## orf19.8830 Eisosome protein SEG1, Candida albicans [A0A1D8PMD5]

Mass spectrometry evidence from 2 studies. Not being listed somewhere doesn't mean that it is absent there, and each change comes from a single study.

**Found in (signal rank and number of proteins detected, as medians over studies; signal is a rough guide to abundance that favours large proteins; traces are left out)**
* cultured cells  rank 1400 of 3300 (1 study)
* bone marrow-derived macrophages (Mus musculus with Candida albicans)  rank 5100 of 9300 (1 study)

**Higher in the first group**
* Lee medium vs YNB minimal medium, in Candida albicans SC5314 cells: 2.4x (n=4)